# Ethyl phosphate

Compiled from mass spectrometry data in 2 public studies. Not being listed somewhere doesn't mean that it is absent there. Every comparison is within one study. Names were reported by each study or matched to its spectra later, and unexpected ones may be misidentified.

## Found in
  leaf (Panicum maximum) | 1 study
  cultured cells (Staphylococcus aureus) | 1 study

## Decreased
  VISA mutant 2 vs parent strain MM66 [cells of Staphylococcus aureus hVISA strain MM66]: 2.6x (n=3)
  VISA mutant 3 vs parent strain MM66 [cells of Staphylococcus aureus hVISA strain MM66]: 24x (n=3)